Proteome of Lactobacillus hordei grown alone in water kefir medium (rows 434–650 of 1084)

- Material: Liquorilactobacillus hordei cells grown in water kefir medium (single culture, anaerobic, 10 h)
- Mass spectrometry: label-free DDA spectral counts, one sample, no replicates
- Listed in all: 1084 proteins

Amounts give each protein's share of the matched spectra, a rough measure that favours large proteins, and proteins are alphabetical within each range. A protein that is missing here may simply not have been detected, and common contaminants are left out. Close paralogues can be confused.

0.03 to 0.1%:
Gene,Protein id,Description
acpP,A0A3Q8CM62,Acyl carrier protein
argG,A0A3S6QMH3,Argininosuccinate synthase
aroA,A0A3S6QLM9,3-phosphoshikimate 1-carboxyvinyltransferase
aroC,A0A3Q8CWT3,Chorismate synthase
atpH,A0A3S6QPJ5,ATP synthase subunit delta
BSQ49_00010,A0A3S6QLT8,Malolactic enzyme
BSQ49_00180,A0A3S6QRX4,Serine protease
BSQ49_00190,A0A3Q8CL13,Proline iminopeptidase
BSQ49_00225,A0A3S6QR08,L-lactate dehydrogenase
BSQ49_00280,A0A3Q8C8C0,Dihydrolipoyl dehydrogenase
BSQ49_00335,A0A3S6QR34,AsnC family transcriptional regulator
BSQ49_00360,A0A3Q8C8C6,Exopolysaccharide biosynthesis protein
BSQ49_00470,A0A3Q8C8B6,Ornithine decarboxylase
BSQ49_00760,A0A3S6QMN7,Fructokinase
BSQ49_00780,A0A3S6QLX8,Glycerophosphodiester phosphodiesterase
BSQ49_00885,A0A3Q8CC01,ABC transporter ATP-binding protein
BSQ49_00900,A0A3S6QM65,NADH dehydrogenase
BSQ49_00920,A0A3Q8CS11,Hemolysin
BSQ49_01035,A0A3S6QLX0,Amino acid ABC transporter ATP-binding protein
BSQ49_01040,A0A3S6QLW9,Glutamine ABC transporter substrate-binding protein
BSQ49_01085,A0A3Q8CC22,Histidine phosphatase family protein
BSQ49_01115,A0A3S6QRS7,Beta-glucosidase
BSQ49_01305,A0A3Q8CXX4,Sodium ABC transporter ATP-binding protein
BSQ49_01355,A0A3Q8CWY6,Manganese transport regulator
BSQ49_01535,A0A3Q8CJK7,Isochorismatase
BSQ49_01685,A0A3Q8CAU4,Energy-coupling factor transporter ATPase
BSQ49_01690,A0A3Q8CAL7,Energy-coupling factor transporter ATP-binding protein EcfA2
BSQ49_01840,A0A3Q8CS72,L-lactate dehydrogenase
BSQ49_01845,A0A3Q8C8N7,Carbon-nitrogen hydrolase
BSQ49_01890,A0A3S6QRZ6,Phosphoribosylaminoimidazole carboxylase
BSQ49_01945,A0A3Q8CB63,Amino acid ABC transporter substrate-binding protein
BSQ49_02095,A0A3Q8CY23,Oleate hydratase
BSQ49_02150,A0A3S6QMD1,Carbonate dehydratase
BSQ49_02310,A0A3S6QMU6,ATP-dependent DNA helicase
BSQ49_02320,A0A3Q8CBB0,Exopolyphosphatase
BSQ49_02330,A0A3Q8CY33,3-hydroxy-3-methylglutaryl coenzyme A reductase
BSQ49_02335,A0A3Q8CSA8,IpaB/EvcA family protein
BSQ49_02400,A0A3S6QS37,Pur operon repressor
BSQ49_02545,A0A3Q8CJT3,Alanine racemase
BSQ49_02670,A0A3Q8CJT8,N-acetylglucosamine-6-phosphate deacetylase
BSQ49_02675,A0A3S6QSF1,GntR family transcriptional regulator
BSQ49_02715,A0A3Q8CBG1,LytR family transcriptional regulator
BSQ49_02785,A0A3S6QN15,23S rRNA (Guanosine(2251)-2'-O)-methyltransferase RlmB
BSQ49_02860,A0A3S6QMN9,16S rRNA methyltransferase
BSQ49_02875,A0A3Q8C8X5,DNA-directed DNA polymerase
BSQ49_02880,A0A3S6QRW0,Nucleoid-associated protein BSQ49_02880
BSQ49_02925,A0A3S6QMQ1,asparaginase
BSQ49_02970,A0A3Q8C8W1,Multidrug ABC transporter ATP-binding protein
BSQ49_02995,A0A3S6QN09,Amino acid permease
BSQ49_03040,A0A3Q8C8X3,Cell division protein FtsX
BSQ49_03230,A0A3Q8CLH8,tRNA threonylcarbamoyladenosine biosynthesis protein TsaE
BSQ49_03310,A0A3S6QMW2,PTS glucose transporter subunit IIA
BSQ49_03355,A0A3S6QN10,Helix-turn-helix domain-containing protein
BSQ49_03605,A0A3S6QNA8,Malonyl CoA-acyl carrier protein transacylase
BSQ49_03690,A0A3Q8CCQ4,Methionine ABC transporter ATP-binding protein
BSQ49_03730,A0A3S6QN76,Thioredoxin
BSQ49_03775,A0A3S6QSX0,Protein DltD
BSQ49_03985,A0A3S6QN82,Streptomycin biosynthesis protein StrF domain-containing protein
BSQ49_04035,A0A3S6QN93,Glycosyl transferase
BSQ49_04065,A0A3Q8CCS3,PTS N-acetylgalactosamine transporter subunit IIB
BSQ49_04375,A0A3Q8CSL6,Capsular polysaccharide biosynthesis protein CpsC
BSQ49_04510,A0A3S6QNI8,Zinc-type alcohol dehydrogenase-like protein
BSQ49_04555,A0A3Q8CLQ2,Hydroxymethylglutaryl-CoA synthase
BSQ49_04565,A0A3Q8CYE1,Uncharacterized protein
BSQ49_04625,A0A3Q8CK38,Histidine kinase
BSQ49_04635,A0A3Q8CXD4,Aminotransferase V
BSQ49_04705,A0A3S6QNU8,Cardiolipin synthase
BSQ49_04725,A0A3S6QNJ3,Dipeptidase
BSQ49_04750,A0A3Q8CCX1,HAD family hydrolase
BSQ49_04770,A0A3S6QNN4,RNA methyltransferase
BSQ49_04780,A0A3Q8CSN2,phosphomevalonate kinase
BSQ49_04785,A0A3Q8C9C1,diphosphomevalonate decarboxylase
BSQ49_04905,A0A3Q8C996,Uncharacterized protein
BSQ49_04910,A0A3Q8CXE8,XRE family transcriptional regulator
BSQ49_05360,A0A3Q8CSQ7,Nucleoside diphosphate kinase
BSQ49_05530,A0A3Q8CXH4,Alpha/beta hydrolase
BSQ49_05850,A0A3Q8CEU2,Acetyltransferase
BSQ49_05915,A0A3Q8CXJ0,GTP cyclohydrolase
BSQ49_06265,A0A3S6QPH4,Galactose mutarotase
BSQ49_06300,A0A3S6QP83,Ribosome biogenesis GTPase A
BSQ49_06340,A0A3Q8CXK8,ABC transporter ATP-binding protein
BSQ49_06420,A0A3S6QU66,N-acetyltransferase
BSQ49_06475,A0A3S6QU78,GTP cyclohydrolase 1 type 2 homolog
BSQ49_06490,A0A3S6QPD6,Cystathionine gamma-synthase
BSQ49_06495,A0A3Q8CSX2,Cysteine synthase
BSQ49_06540,A0A3S6QPL9,PhoH-like protein
BSQ49_06555,A0A3Q8CDD3,"Putative pyruvate, phosphate dikinase regulatory protein"
BSQ49_06695,A0A3S6QQE9,DNA-binding protein
BSQ49_06790,A0A3Q8C9Q7,Glycosyl transferase family 2
BSQ49_06800,A0A3Q8CKE1,DNA repair protein RecN
BSQ49_06920,A0A3Q8CM25,DUF4649 domain-containing protein
BSQ49_06975,A0A3Q8CKE9,Cysteine desulfurase
BSQ49_06990,A0A3Q8CDH4,Arsenate reductase
BSQ49_07140,A0A3Q8CT07,Hydrolase
BSQ49_07225,A0A3S6QUV7,Signal transduction histidine-protein kinase ArlS
BSQ49_07295,A0A3S6QQP0,ComE operon protein 2
BSQ49_07400,A0A3S6QPT7,Histidine phosphatase family protein
BSQ49_07410,A0A3S6QPR5,Cysteine desulfurase
BSQ49_07420,A0A3Q8CDL0,adenosylhomocysteine nucleosidase
BSQ49_07535,A0A3Q8CM58,HTH cro/C1-type domain-containing protein
BSQ49_07605,A0A3Q8CYU2,ATP-dependent DNA helicase RecG
BSQ49_07625,A0A3S6QPZ1,Thiamine diphosphokinase
BSQ49_07645,A0A3Q8CKI1,protein-serine/threonine phosphatase
BSQ49_07650,A0A3Q8C9R7,16S rRNA (cytosine(967)-C(5))-methyltransferase
BSQ49_07690,A0A3Q8CT41,MerR family transcriptional regulator
BSQ49_07710,A0A3Q8C9W4,Sulfurtransferase
BSQ49_07820,A0A3S6QQY2,Nucleotide pyrophosphohydrolase
BSQ49_07855,A0A3S6QV75,bis(5'-nucleosyl)-tetraphosphatase (symmetrical)
BSQ49_07870,A0A3Q8CCL2,Ribosome biogenesis GTPase YqeH
BSQ49_07905,A0A3S6QV89,Chromosome replication initiation protein
BSQ49_07955,A0A3Q8CDR0,Thiol reductase thioredoxin
BSQ49_08335,A0A3S6QQ50,Chemotaxis protein
BSQ49_08565,A0A3Q8CCQ7,Phosphate ABC transporter ATP-binding protein
BSQ49_08585,A0A3S6QQB6,Uncharacterized protein
BSQ49_08770,A0A3Q8CA76,MucBP domain-containing protein
BSQ49_08820,A0A3S6QRC2,23S rRNA (Uracil-5-)-methyltransferase RumA
BSQ49_08860,A0A3Q8CCS4,Lactate dehydrogenase
BSQ49_08875,A0A3S6QRD2,Multidrug ABC transporter ATP-binding protein
BSQ49_08895,A0A3S6QQH6,Glycerate 2-kinase
BSQ49_08950,A0A3Q8CYE4,DUF2207 domain-containing protein
BSQ49_09110,A0A3S6QQI3,Spermidine/putrescine ABC transporter substrate-binding protein
BSQ49_09330,A0A3Q8CE20,Iron ABC transporter substrate-binding protein
BSQ49_09340,A0A3Q8CCV9,Gram-positive cocci surface proteins LPxTG domain-containing protein
BSQ49_09370,A0A3S6QQL2,O-acetylhomoserine aminocarboxypropyltransferase
BSQ49_09375,A0A3S6QQL4,5-methyltetrahydropteroyltriglutamate--homocysteine methyltransferase
BSQ49_09405,A0A3Q8CKP8,DNA-binding response regulator
BSQ49_09430,A0A3S6QQM4,DUF1440 domain-containing protein
BSQ49_09490,A0A3S6QQM5,Choloylglycine hydrolase
BSQ49_09760,A0A3Q8CDM3,asparagine synthase (glutamine-hydrolyzing)
BSQ49_09990,A0A3S6QRX2,Uncharacterized protein
BSQ49_10030,A0A3S6QWC9,GNAT family N-acetyltransferase
BSQ49_10155,A0A3Q8CMK5,Transcriptional regulator
BSQ49_10250,A0A3Q8CTF9,Alpha-acetolactate decarboxylase
BSQ49_10455,A0A3Q8CMM2,L-lactate oxidase
BSQ49_10465,A0A3Q8CD68,UPF0145 protein BSQ49_10465
BSQ49_10490,A0A3Q8CAJ9,Paraslipin
BSQ49_10660,A0A3Q8CMN4,Probable succinyl-diaminopimelate desuccinylase
BSQ49_10715,A0A3Q8CAE2,Membrane protein
BSQ49_10730,A0A3S6QR79,Chromosome partitioning protein ParB
BSQ49_10735,A0A3S6QWK9,Sporulation initiation inhibitor protein Soj
BSQ49_10750,A0A3S6QRD3,Glycosyl transferase family 2
BSQ49_10765,A0A3S6QR77,Flagellar hook-associated protein 2
BSQ49_10835,A0A3S6QRA2,Histidine phosphatase
BSQ49_10855,A0A3Q8CKW5,Negative regulator of flagellin synthesis
BSQ49_11080,A0A3Q8CY80,Pyrimidine-specific ribonucleoside hydrolase RihA
BSQ49_11090,A0A3S6QRE8,Glycosyl transferase family 1
BSQ49_11200,A0A3Q8CY86,Oxidoreductase
BSQ49_11375,A0A3Q8CAG3,Heme ABC transporter ATP-binding protein
BSQ49_11680,A0A3Q8CL09,histidine kinase
BSQ49_11715,A0A3Q8CZE3,HTH-type transcriptional regulator SarZ
BSQ49_12155,A0A3S6QTC6,AlwI family type II restriction endonuclease
BSQ49_12180,A0A3S6QS96,N-terminal domain-containing protein
BSQ49_12265,A0A3Q8CB25,Uncharacterized protein
BSQ49_12325,A0A3Q8CF25,Ornithine cyclodeaminase
BSQ49_12350,A0A3Q8CZL6,PTS EIIA type-4 domain-containing protein
BSQ49_12375,A0A3Q8CAV6,Carbohydrate kinase PfkB domain-containing protein
BSQ49_12450,A0A3Q8CZM0,DUF2961 domain-containing protein
BSQ49_12475,A0A3S6QXV3,Uncharacterized protein
BSQ50_01225,A0A3Q8CBI2,ATP-dependent Clp protease ATP-binding subunit ClpC
BSQ50_08980,A0A3Q8D0V7,MFS transporter
BSQ50_11605,A0A3Q8CQ60,Arginine ABC transporter permease
BSQ50_11725,A0A3Q8CVR6,P-type Cu(+) transporter
BSQ50_12125,A0A3S6QZI7,AAA domain-containing protein
cheW1,A0A0A7RL91,Purine-binding chemotaxis protein CheW
cheY,A0A0A7RHJ6,Two-component system chemotaxis family response regulator CheY
coaBC,A0A3Q8CDN5,Coenzyme A biosynthesis bifunctional protein CoaBC
cshB,A0A3S6QNE5,DEAD-box ATP-dependent RNA helicase CshB
dapB,A0A3Q8CDB7,4-hydroxy-tetrahydrodipicolinate reductase
dapF,A0A3S6QUV2,Diaminopimelate epimerase
der,A0A3S6QU54,GTPase Der
dnaJ,A0A3S6QPG2,Chaperone protein DnaJ
efp,A0A3Q8CZ19,Elongation factor P
flbD,A0A0A7RLA7,Flagellar protein FlbD
flhA,A0A3S6QRH0,Flagellar biosynthesis protein FlhA
fliI,A0A3S6QWQ3,Flagellum-specific ATP synthase FliI
fumC,A0A3S6QLR6,Fumarate hydratase class II
gmk,A0A3Q8CCJ7,Guanylate kinase
gpsA,A0A3S6QMS8,Glycerol-3-phosphate dehydrogenase
hisZ,A0A3Q8C9W1,ATP phosphoribosyltransferase regulatory subunit
hprK,A0A3Q8CSG7,HPr kinase/phosphorylase
map,A0A3Q8CDX8,Methionine aminopeptidase
mecA,A0A3Q8CJY5,Adapter protein MecA
mfd,A0A3Q8CLC8,Transcription-repair-coupling factor
mnmE,A0A3S6QRC1,tRNA modification GTPase MnmE
murB,A0A3Q8CKL9,UDP-N-acetylenolpyruvoylglucosamine reductase
murD,A0A3Q8CKH5,UDP-N-acetylmuramoylalanine--D-glutamate ligase
mutL,A0A3Q8C934,DNA mismatch repair protein MutL
nadK,A0A3S6QN07,NAD kinase
nusB,A0A3S6QPG4,Transcription antitermination protein NusB
priA,A0A3S6QQV6,Replication restart protein PriA
prmA,A0A3S6QPD0,Ribosomal protein L11 methyltransferase
pth,A0A3S6QMI0,Peptidyl-tRNA hydrolase
purD,A0A3Q8CCN7,Phosphoribosylamine--glycine ligase
pyrR,A0A3S6QN68,Bifunctional protein PyrR
rbsK,A0A3S6QQB2,Ribokinase
rex,A0A3S6QMQ9,Redox-sensing transcriptional repressor Rex
rnz,A0A3S6QPZ8,Ribonuclease Z
rplF,A0A3Q8CJL7,Large ribosomal subunit protein uL6
rplT,A0A3S6QQ13,Large ribosomal subunit protein bL20
rplU,A0A3Q8C9S8,Large ribosomal subunit protein bL21
rpmF,A0A3Q8CXT8,Large ribosomal subunit protein bL32
rpmI,A0A3Q8CT54,Large ribosomal subunit protein bL35
rpmJ,A0A3Q8CS54,Large ribosomal subunit protein bL36
rpoY,A0A3Q8C9W8,DNA-directed RNA polymerase subunit epsilon
rpsQ,A0A3S6QRR2,Small ribosomal subunit protein uS17
rpsS,A0A3S6QTC0,Small ribosomal subunit protein uS19
rpsT,A0A3Q8CT14,Small ribosomal subunit protein bS20
rpsU,A0A3S6QVP8,Small ribosomal subunit protein bS21
rqcH,A0A3S6QP97,Rqc2 homolog RqcH
tdk,A0A3Q8C9N2,Thymidine kinase
thiI,A0A3S6QTE5,Probable tRNA sulfurtransferase
tmcAL,A0A3Q8CDQ3,tRNA(Met) cytidine acetate ligase
trpB,A0A3S6QVV3,Tryptophan synthase beta chain
tsaD,A0A3Q8CJW0,tRNA N6-adenosine threonylcarbamoyltransferase
xpt,A0A3S6QMK0,Xanthine phosphoribosyltransferase
ybeY,A0A3Q8CKC5,Endoribonuclease YbeY
ychF,A0A3S6QR78,Ribosome-binding ATPase YchF